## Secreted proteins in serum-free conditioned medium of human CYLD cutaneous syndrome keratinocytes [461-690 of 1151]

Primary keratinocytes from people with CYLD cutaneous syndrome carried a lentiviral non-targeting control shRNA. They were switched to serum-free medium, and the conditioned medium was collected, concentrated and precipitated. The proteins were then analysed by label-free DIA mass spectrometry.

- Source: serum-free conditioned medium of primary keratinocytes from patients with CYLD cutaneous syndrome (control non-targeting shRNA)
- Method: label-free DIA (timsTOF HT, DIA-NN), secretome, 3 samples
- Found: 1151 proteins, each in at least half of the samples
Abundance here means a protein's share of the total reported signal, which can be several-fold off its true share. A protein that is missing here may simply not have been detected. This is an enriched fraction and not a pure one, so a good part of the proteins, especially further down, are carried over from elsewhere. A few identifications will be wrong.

| Gene | Protein | Amount (%) | Found in | Annotated in |
| --- | --- | --- | --- | --- |
| KRT19 | Keratin, type I cytoskeletal 19 | 0.017 | 2/3 |  |
| ROBO1 | Roundabout homolog 1 | 0.017 | 3/3 | cell membrane and cell projection |
| PRDX4 | Peroxiredoxin-4 | 0.017 | 3/3 | cytoplasm and endoplasmic reticulum |
| FKBP9 | Peptidyl-prolyl cis-trans isomerase FKBP9 | 0.017 | 3/3 | endoplasmic reticulum |
| SPTBN1 | Spectrin beta chain, non-erythrocytic 1 | 0.017 | 3/3 | cytoplasm and cytoskeleton |
| RAC1 | Ras-related C3 botulinum toxin substrate 1 | 0.017 | 3/3 | cell membrane and melanosome |
| PEPD | Xaa-Pro dipeptidase | 0.017 | 3/3 |  |
| PLEC | Plectin | 0.017 | 3/3 | cytoplasm and cytoskeleton |
| AKR1C3/AKR1C1 | Aldo-keto reductase family 1 member C3 | 0.017 | 3/3 | cytoplasm |
| LYZ | Lysozyme C | 0.016 | 3/3 | secreted |
| RCN1 | Reticulocalbin-1 | 0.016 | 3/3 | endoplasmic reticulum |
| AXL | Tyrosine-protein kinase receptor UFO | 0.016 | 3/3 | cell membrane |
| TGM3 | Protein-glutamine gamma-glutamyltransferase E | 0.016 | 3/3 | cytoplasm |
| FHL2 | Four and a half LIM domains protein 2 | 0.016 | 3/3 | cytoplasm and nucleus |
| RPL21 | Large ribosomal subunit protein eL21 | 0.016 | 2/3 | cytoplasm and cytosol |
| PLOD2 | Procollagen-lysine,2-oxoglutarate 5-dioxygenase 2 | 0.016 | 3/3 | rough endoplasmic reticulum membrane |
| MANF | Mesencephalic astrocyte-derived neurotrophic factor | 0.016 | 3/3 | secreted and endoplasmic reticulum |
| PSG5 | Pregnancy-specific beta-1-glycoprotein 5 | 0.016 | 3/3 | secreted |
| AGA | N(4)-(beta-N-acetylglucosaminyl)-L-asparaginase | 0.016 | 3/3 | lysosome |
| LAMP1 | Lysosome-associated membrane glycoprotein 1 | 0.016 | 3/3 | lysosome and endosome membrane |
| C4A/C4B | Complement C4-A | 0.016 | 3/3 | secreted and synapse |
| BTD | Biotinidase | 0.016 | 3/3 | secreted and extracellular space |
| CNN2 | Calponin-2 | 0.016 | 3/3 |  |
| RPS16 | Small ribosomal subunit protein uS9 | 0.016 | 3/3 | cytoplasm and nucleus |
| MYL12B/MYL12A | Myosin regulatory light chain 12B | 0.016 | 3/3 |  |
| CTBS | Di-N-acetylchitobiase | 0.016 | 3/3 | lysosome |
| LMNB1 | Lamin-B1 | 0.016 | 3/3 | nucleus |
| REXO2 | Oligoribonuclease, mitochondrial | 0.016 | 3/3 | mitochondrion and cytoplasm |
| PNP | Purine nucleoside phosphorylase | 0.015 | 3/3 | cytoplasm |
| DSG3 | Desmoglein-3 | 0.015 | 3/3 | cell membrane and cell junction |
| PSMB7 | Proteasome subunit beta type-7 | 0.015 | 3/3 | cytoplasm and nucleus |
| PSMB5 | Proteasome subunit beta type-5 | 0.015 | 3/3 | cytoplasm and nucleus |
| ATP6V1A | V-type proton ATPase catalytic subunit A | 0.015 | 3/3 | cytoplasm and cytosol |
| WNT5A | Protein Wnt-5a | 0.015 | 3/3 | secreted and extracellular space |
| LAMB2 | Laminin subunit beta-2 | 0.015 | 3/3 | secreted and extracellular space |
| DCBLD1 | Discoidin, CUB and LCCL domain-containing protein 1 | 0.015 | 3/3 | membrane |
| SET | Protein SET | 0.015 | 3/3 | cytoplasm and cytosol |
| KRT76 | Keratin, type II cytoskeletal 2 oral | 0.015 | 3/3 |  |
| BTF3L4 | Transcription factor BTF3 homolog 4 | 0.015 | 3/3 |  |
| LFNG | Beta-1,3-N-acetylglucosaminyltransferase lunatic fringe | 0.015 | 3/3 | Golgi |
| PSMD3 | 26S proteasome non-ATPase regulatory subunit 3 | 0.015 | 2/3 |  |
| ADH5 | Alcohol dehydrogenase class-3 | 0.015 | 3/3 | cytoplasm |
| HNRNPC | Heterogeneous nuclear ribonucleoproteins C1/C2 | 0.015 | 3/3 | nucleus |
| PSMB8 | Proteasome subunit beta type-8 | 0.015 | 3/3 | cytoplasm and nucleus |
| HS6ST1 | Heparan-sulfate 6-O-sulfotransferase 1 | 0.015 | 3/3 | membrane |
| LMAN2 | Vesicular integral-membrane protein VIP36 | 0.015 | 2/3 | endoplasmic reticulum and Golgi |
| RPS13 | Small ribosomal subunit protein uS15 | 0.015 | 3/3 | cytoplasm and nucleus |
| IGSF3 | Immunoglobulin superfamily member 3 | 0.015 | 3/3 | membrane |
| SLC25A5 | ADP/ATP translocase 2 | 0.015 | 3/3 | mitochondrion and membrane |
| ASAH1 | Acid ceramidase | 0.015 | 3/3 | lysosome and secreted |
| CDH11 | Cadherin-11 | 0.015 | 3/3 | cell membrane |
| SDC4 | Syndecan-4 | 0.015 | 2/3 | membrane and secreted |
| SAA4 | Serum amyloid A-4 protein | 0.015 | 3/3 | secreted |
| HIBCH | 3-hydroxyisobutyryl-CoA hydrolase, mitochondrial | 0.015 | 3/3 | mitochondrion |
| NECTIN2 | Nectin-2 | 0.015 | 3/3 | cell membrane |
| NUDC | Nuclear migration protein nudC | 0.015 | 3/3 | cytoplasm and cytoskeleton |
| FAM20C | Extracellular serine/threonine protein kinase FAM20C | 0.015 | 3/3 | Golgi and secreted |
| RAP1B/RAP1A | Ras-related protein Rap-1b | 0.015 | 3/3 | cell membrane and cytoplasm |
| FLG | Filaggrin | 0.014 | 3/3 | cytoplasmic granule |
| ULBP2 | UL16-binding protein 2 | 0.014 | 3/3 | cell membrane and endoplasmic reticulum |
| PSMA4 | Proteasome subunit alpha type-4 | 0.014 | 3/3 | cytoplasm and nucleus |
| XRCC6 | X-ray repair cross-complementing protein 6 | 0.014 | 3/3 | nucleus and chromosome |
| PTX3 | Pentraxin-related protein PTX3 | 0.014 | 3/3 | secreted |
| EHD2 | EH domain-containing protein 2 | 0.014 | 3/3 | cell membrane and membrane |
| CASP3 | Caspase-3 | 0.014 | 3/3 | cytoplasm |
| PCDHGC3 | Protocadherin gamma-C3 | 0.014 | 3/3 | cell membrane |
| DSC1 | Desmocollin-1 | 0.014 | 3/3 | cell membrane and cell junction |
| ATP6V1B2 | V-type proton ATPase subunit B, brain isoform | 0.014 | 3/3 | apical cell membrane and melanosome |
| SNRPD1 | Small nuclear ribonucleoprotein Sm D1 | 0.014 | 3/3 | cytoplasm and cytosol |
| ILF3 | Interleukin enhancer-binding factor 3 | 0.014 | 3/3 | nucleus and nucleolus |
| PRCP | Lysosomal Pro-X carboxypeptidase | 0.014 | 3/3 | lysosome |
| TARS1 | Threonine--tRNA ligase 1, cytoplasmic | 0.014 | 3/3 | cytoplasm |
| LMNB2 | Lamin-B2 | 0.014 | 3/3 | nucleus |
| NSFL1C | NSFL1 cofactor p47 | 0.014 | 3/3 | nucleus and Golgi |
| RPS14 | Small ribosomal subunit protein uS11 | 0.014 | 3/3 | cytoplasm and nucleus |
| G6PD | Glucose-6-phosphate 1-dehydrogenase | 0.014 | 3/3 | cytoplasm and cytosol |
| PDLIM1 | PDZ and LIM domain protein 1 | 0.014 | 3/3 | cytoplasm and cytoskeleton |
| SDK2 | Protein sidekick-2 | 0.014 | 3/3 | cell membrane and synapse |
| RPS20 | Small ribosomal subunit protein uS10 | 0.014 | 3/3 | cytoplasm |
| H1-5 | Histone H1.5 | 0.014 | 3/3 | nucleus and chromosome |
| SRC | Proto-oncogene tyrosine-protein kinase Src | 0.014 | 3/3 | cell membrane and mitochondrion |
| CPQ | Carboxypeptidase Q | 0.014 | 3/3 | endoplasmic reticulum and Golgi |
| UBE2N/UBE2NL | Ubiquitin-conjugating enzyme E2 N | 0.014 | 3/3 | nucleus and cytoplasm |
| ATP5F1A | ATP synthase F(1) complex subunit alpha, mitochondrial | 0.014 | 3/3 | mitochondrion and cell membrane |
| ARPC4 | Actin-related protein 2/3 complex subunit 4 | 0.014 | 3/3 | cytoplasm and cytoskeleton |
| TPT1 | Translationally-controlled tumor protein | 0.014 | 3/3 | cytoplasm |
| SLC44A1 | Choline transporter-like protein 1 | 0.013 | 2/3 | cell membrane and mitochondrion |
| HMGB2 | High mobility group protein B2 | 0.013 | 3/3 | nucleus and chromosome |
| PCDH7 | Protocadherin-7 | 0.013 | 3/3 | cell membrane |
| ENAH | Protein enabled homolog | 0.013 | 3/3 | cytoplasm and cytoskeleton |
| STMN1 | Stathmin | 0.013 | 3/3 | cytoplasm and cytoskeleton |
| EWSR1 | RNA-binding protein EWS | 0.013 | 3/3 | nucleus and cytoplasm |
| KRT80 | Keratin, type II cytoskeletal 80 | 0.013 | 3/3 |  |
| RPL23A | Large ribosomal subunit protein uL23 | 0.013 | 3/3 | cytoplasm and nucleus |
| SLC44A2 | Choline transporter-like protein 2 | 0.013 | 3/3 | cell membrane and mitochondrion |
| UBE2L3 | Ubiquitin-conjugating enzyme E2 L3 | 0.013 | 3/3 | nucleus and cytoplasm |
| ERAP1 | Endoplasmic reticulum aminopeptidase 1 | 0.013 | 3/3 | endoplasmic reticulum |
| WARS1 | Tryptophan--tRNA ligase, cytoplasmic | 0.013 | 3/3 | cytoplasm |
| DPP7 | Dipeptidyl peptidase 2 | 0.013 | 3/3 | lysosome and cytoplasmic vesicle |
| KRT23 | Keratin, type I cytoskeletal 23 | 0.013 | 3/3 |  |
| MMP14 | Matrix metalloproteinase-14 | 0.013 | 3/3 | cell membrane and melanosome |
| PLXNA1 | Plexin-A1 | 0.013 | 3/3 | cell membrane |
| PGD | 6-phosphogluconate dehydrogenase, decarboxylating | 0.013 | 3/3 | cytoplasm |
| TUBB4A | Tubulin beta-4A chain | 0.013 | 3/3 | cytoplasm and cytoskeleton |
| GPC6 | Glypican-6 | 0.013 | 3/3 | cell membrane and secreted |
| HNRNPH1 | Heterogeneous nuclear ribonucleoprotein H | 0.013 | 3/3 | nucleus and nucleoplasm |
| DHX9 | ATP-dependent RNA helicase A | 0.013 | 3/3 | nucleus and nucleoplasm |
| NPEPPS | Puromycin-sensitive aminopeptidase | 0.013 | 3/3 | cytoplasm and cytosol |
| TUFM | Elongation factor Tu, mitochondrial | 0.013 | 3/3 | mitochondrion |
| CRYAB | Alpha-crystallin B chain | 0.013 | 3/3 | cytoplasm and nucleus |
| UBA1 | Ubiquitin-like modifier-activating enzyme 1 | 0.013 | 3/3 | cytoplasm and mitochondrion |
| PLS3 | Plastin-3 | 0.013 | 3/3 | cytoplasm |
| TRIM29 | Tripartite motif-containing protein 29 | 0.013 | 3/3 | cytoplasm and lysosome |
| GPNMB | Transmembrane glycoprotein NMB | 0.013 | 3/3 | cell membrane and melanosome membrane |
| HARS1 | Histidine--tRNA ligase, cytoplasmic | 0.012 | 3/3 | cytoplasm |
| MAT2A | S-adenosylmethionine synthase isoform type-2 | 0.012 | 3/3 |  |
| YWHAH | 14-3-3 protein eta | 0.012 | 3/3 |  |
| ALDH1B1 | Aldehyde dehydrogenase X, mitochondrial | 0.012 | 3/3 | mitochondrion |
| RPL27A | Large ribosomal subunit protein uL15 | 0.012 | 3/3 | cytoplasm |
| ALDOC | Fructose-bisphosphate aldolase C | 0.012 | 2/3 |  |
| GSR | Glutathione reductase, mitochondrial | 0.012 | 3/3 | mitochondrion and cytoplasm |
| MAN2B1 | Lysosomal alpha-mannosidase | 0.012 | 3/3 | lysosome |
| GALNS | N-acetylgalactosamine-6-sulfatase | 0.012 | 3/3 | lysosome |
| CLIC1 | Chloride intracellular channel protein 1 | 0.012 | 3/3 | nucleus and cytoplasm |
| IGSF8 | Immunoglobulin superfamily member 8 | 0.012 | 3/3 | cell membrane |
| NME1 | Nucleoside diphosphate kinase A | 0.012 | 3/3 | cytoplasm and nucleus |
| MAP4 | Microtubule-associated protein 4 | 0.012 | 3/3 | cytoplasm and cytoskeleton |
| BMP1 | Bone morphogenetic protein 1 | 0.012 | 3/3 | Golgi and secreted |
| RPS28 | Small ribosomal subunit protein eS28 | 0.012 | 3/3 | cytoplasm and cytosol |
| S100A7 | Protein S100-A7 | 0.012 | 3/3 | cytoplasm and secreted |
| TOR1B | Torsin-1B | 0.012 | 3/3 | endoplasmic reticulum and nucleus |
| SIAE | Sialate O-acetylesterase | 0.012 | 3/3 | lysosome and cytoplasm |
| RPL37A | Large ribosomal subunit protein eL43 | 0.012 | 3/3 | cytoplasm |
| P3H1 | Prolyl 3-hydroxylase 1 | 0.012 | 3/3 | endoplasmic reticulum and secreted |
| ARSA | Arylsulfatase A | 0.012 | 3/3 | endoplasmic reticulum and lysosome |
| GLO1 | Lactoylglutathione lyase | 0.012 | 3/3 |  |
| HSPA4 | Heat shock 70 kDa protein 4 | 0.012 | 3/3 | cytoplasm |
| RPS2 | Small ribosomal subunit protein uS5 | 0.012 | 3/3 | cytoplasm and nucleus |
| PYGL | Glycogen phosphorylase, liver form | 0.012 | 3/3 | cytoplasm and cytosol |
| ENDOD1 | Endonuclease domain-containing 1 protein | 0.011 | 3/3 | secreted |
| SHMT2 | Serine hydroxymethyltransferase, mitochondrial | 0.011 | 3/3 | mitochondrion and cytoplasm |
| CTNNB1 | Catenin beta-1 | 0.011 | 3/3 | cytoplasm and nucleus |
| LIMA1 | LIM domain and actin-binding protein 1 | 0.011 | 3/3 | cytoplasm and cell junction |
| CANX | Calnexin | 0.011 | 3/3 | endoplasmic reticulum and mitochondrion |
| KRT13 | Keratin, type I cytoskeletal 13 | 0.011 | 3/3 |  |
| ALDH1A3 | Retinaldehyde dehydrogenase 3 | 0.011 | 3/3 | cytoplasm |
| CAST | Calpastatin | 0.011 | 3/3 |  |
| RPS4X | Small ribosomal subunit protein eS4, X isoform | 0.011 | 3/3 | cytoplasm and nucleus |
| ALDH9A1 | 4-trimethylaminobutyraldehyde dehydrogenase | 0.011 | 3/3 | cytoplasm and cytosol |
| MYL3 | Myosin light chain 3 | 0.011 | 3/3 |  |
| DPP3 | Dipeptidyl peptidase 3 | 0.011 | 3/3 | cytoplasm and cytosol |
| GDI1 | Rab GDP dissociation inhibitor alpha | 0.011 | 3/3 | cytoplasm and Golgi |
| PSME2 | Proteasome activator complex subunit 2 | 0.011 | 3/3 |  |
| NECTIN1 | Nectin-1 | 0.011 | 3/3 | cell membrane and cell junction |
| RBMX | RNA-binding motif protein, X chromosome | 0.011 | 3/3 | nucleus |
| ITIH5 | Inter-alpha-trypsin inhibitor heavy chain H5 | 0.011 | 3/3 | secreted |
| SPTAN1 | Spectrin alpha chain, non-erythrocytic 1 | 0.011 | 3/3 | cytoplasm and cytoskeleton |
| WNT5B | Protein Wnt-5b | 0.011 | 3/3 | secreted and extracellular space |
| DIP2B | Disco-interacting protein 2 homolog B | 0.011 | 3/3 | cell projection and dendrite |
| PCBP1 | Poly(rC)-binding protein 1 | 0.011 | 3/3 | nucleus and cytoplasm |
| AHCY | Adenosylhomocysteinase | 0.011 | 3/3 | cytoplasm and melanosome |
| S100A6 | Protein S100-A6 | 0.011 | 3/3 | nucleus and cytoplasm |
| TXNRD1 | Thioredoxin reductase 1, cytoplasmic | 0.011 | 3/3 | cytoplasm and nucleus |
| SLIT3 | Slit homolog 3 protein | 0.011 | 3/3 | secreted |
| PITPNB | Phosphatidylinositol transfer protein beta isoform | 0.011 | 3/3 | Golgi and endoplasmic reticulum |
| PARP1 | Poly [ADP-ribose] polymerase 1 | 0.011 | 3/3 | chromosome and nucleus |
| SEC23A | Protein transport protein Sec23A | 0.011 | 3/3 | cytoplasmic vesicle and copii-coated vesicle membrane |
| CTSL | Procathepsin L | 0.011 | 3/3 | lysosome and apical cell membrane |
| SLC2A1 | Solute carrier family 2, facilitated glucose transporter member 1 | 0.011 | 3/3 | cell membrane and melanosome |
| TP53I3 | Quinone oxidoreductase PIG3 | 0.011 | 3/3 |  |
| TENM2 | Teneurin-2 | 0.011 | 3/3 | cell membrane and presynaptic cell membrane |
| LHPP | Phospholysine phosphohistidine inorganic pyrophosphate phosphatase | 0.011 | 3/3 | cytoplasm and nucleus |
| PPP3CA | Protein phosphatase 3 catalytic subunit alpha | 0.011 | 2/3 | cytoplasm and cell membrane |
| CD47 | Leukocyte surface antigen CD47 | 0.011 | 3/3 | cell membrane |
| YWHAQ | 14-3-3 protein theta | 0.011 | 3/3 | cytoplasm |
| RPL7 | Large ribosomal subunit protein uL30 | 0.011 | 3/3 | cytoplasm |
| PPT1 | Palmitoyl-protein thioesterase 1 | 0.011 | 3/3 | lysosome and secreted |
| CLSTN3 | Calsyntenin-3 | 0.011 | 3/3 | postsynaptic cell membrane and endoplasmic reticulum |
| SERPINB5 | Serpin B5 | 0.011 | 3/3 | secreted and extracellular space |
| POF1B | Protein POF1B | 0.011 | 3/3 | cell junction and tight junction |
| PGM2 | Phosphopentomutase | 0.011 | 3/3 | cytoplasm and cytosol |
| EDF1 | Endothelial differentiation-related factor 1 | 0.011 | 3/3 | cytoplasm and nucleus |
| RRAS2 | Ras-related protein R-Ras2 | 0.011 | 3/3 | cell membrane and Golgi |
| H1-4/H1-3/H1-2 | Histone H1.4 | 0.011 | 3/3 | nucleus and chromosome |
| RPLP0 | Large ribosomal subunit protein uL10 | 0.011 | 3/3 | nucleus and cytoplasm |
| GATD3 | Glutamine amidotransferase-like class 1 domain-containing protein 3, mitochondrial | 0.011 | 3/3 | mitochondrion |
| ACP5 | Tartrate-resistant acid phosphatase type 5 | 0.011 | 3/3 | lysosome |
| TGFBI | Transforming growth factor-beta-induced protein ig-h3 | 0.01 | 3/3 | secreted and extracellular space |
| MME | Neprilysin | 0.01 | 2/3 | cell membrane |
| C2 | Complement C2 | 0.01 | 2/3 | secreted and cell surface |
| IDH1 | Isocitrate dehydrogenase [NADP] cytoplasmic | 0.01 | 3/3 | cytoplasm and cytosol |
| CXADR | Coxsackievirus and adenovirus receptor | 0.01 | 3/3 | cell membrane and basolateral cell membrane |
| GSDMA | Gasdermin-A | 0.01 | 3/3 | cytoplasm and perinuclear region |
| FDPS | Farnesyl pyrophosphate synthase | 0.01 | 3/3 | cytoplasm |
| RPS8 | Small ribosomal subunit protein eS8 | 0.01 | 3/3 | cytoplasm and membrane |
| PCDHGB5 | Protocadherin gamma-B5 | 0.01 | 2/3 | cell membrane |
| UGGT1 | UDP-glucose:glycoprotein glucosyltransferase 1 | 0.01 | 3/3 | endoplasmic reticulum |
| RPL18 | Large ribosomal subunit protein eL18 | 0.01 | 3/3 | cytoplasm and cytosol |
| RAB1A | Ras-related protein Rab-1A | 0.01 | 3/3 | Golgi and endoplasmic reticulum |
| DDB1 | DNA damage-binding protein 1 | 0.01 | 3/3 | cytoplasm and nucleus |
| GNG12 | Guanine nucleotide-binding protein G(I)/G(S)/G(O) subunit gamma-12 | 0.01 | 3/3 | cell membrane |
| GLG1 | Golgi apparatus protein 1 | 0.01 | 3/3 | Golgi and cytoplasm |
| KCTD12 | BTB/POZ domain-containing protein KCTD12 | 0.01 | 3/3 | presynaptic cell membrane and postsynaptic cell membrane |
| EHD4 | EH domain-containing protein 4 | 0.01 | 3/3 | early endosome membrane and recycling endosome membrane |
| CDCP1 | CUB domain-containing protein 1 | 0.01 | 3/3 | cell membrane and secreted |
| AHNAK | Neuroblast differentiation-associated protein AHNAK | 0.0099 | 3/3 | nucleus |
| RPL3 | Large ribosomal subunit protein uL3 | 0.0099 | 3/3 | nucleus and nucleolus |
| PSMC2 | 26S proteasome regulatory subunit 7 | 0.0099 | 2/3 | cytoplasm |
| PSMD2 | 26S proteasome non-ATPase regulatory subunit 2 | 0.0099 | 3/3 |  |
| NEU1 | Sialidase-1 | 0.0099 | 3/3 | lysosome and cell membrane |
| SGSH | N-sulphoglucosamine sulphohydrolase | 0.0099 | 3/3 | lysosome |
| CD109 | CD109 antigen | 0.0099 | 3/3 | cell membrane |
| COPB2 | Coatomer subunit beta' | 0.0099 | 3/3 | cytoplasm and cytosol |
| RPL10A | Large ribosomal subunit protein uL1 | 0.0099 | 3/3 | cytoplasm |
| CCT3 | T-complex protein 1 subunit gamma | 0.0098 | 3/3 | cytoplasm |
| PALLD | Palladin | 0.0098 | 3/3 | cytoplasm and cytoskeleton |
| AP2B1 | AP-2 complex subunit beta | 0.0098 | 3/3 | cell membrane and membrane |
| XRCC5 | X-ray repair cross-complementing protein 5 | 0.0097 | 3/3 | nucleus and nucleolus |
| THY1 | Thy-1 membrane glycoprotein | 0.0097 | 2/3 | cell membrane |
| SNRPGP15/SNRPG | Putative small nuclear ribonucleoprotein G-like protein 15 | 0.0097 | 3/3 | nucleus |
| HSPA4L | Heat shock 70 kDa protein 4L | 0.0097 | 3/3 | cytoplasm and nucleus |
| PDLIM5 | PDZ and LIM domain protein 5 | 0.0096 | 3/3 | postsynaptic density and presynapse |
| AP2A1 | AP-2 complex subunit alpha-1 | 0.0096 | 3/3 | cell membrane and membrane |
| CCT8 | T-complex protein 1 subunit theta | 0.0096 | 3/3 | cytoplasm and cytoskeleton |
| ALPL | Alkaline phosphatase, tissue-nonspecific isozyme | 0.0096 | 3/3 | cell membrane and extracellular vesicle membrane |
| VPS35 | Vacuolar protein sorting-associated protein 35 | 0.0096 | 3/3 | cytoplasm and membrane |
| GPX1 | Glutathione peroxidase 1 | 0.0095 | 3/3 | cytoplasm and mitochondrion |
| HSPE1 | 10 kDa heat shock protein, mitochondrial | 0.0095 | 3/3 | mitochondrion |
| GRB2 | Growth factor receptor-bound protein 2 | 0.0095 | 2/3 | nucleus and cytoplasm |
| EGFR | Epidermal growth factor receptor | 0.0095 | 3/3 | cell membrane and endoplasmic reticulum |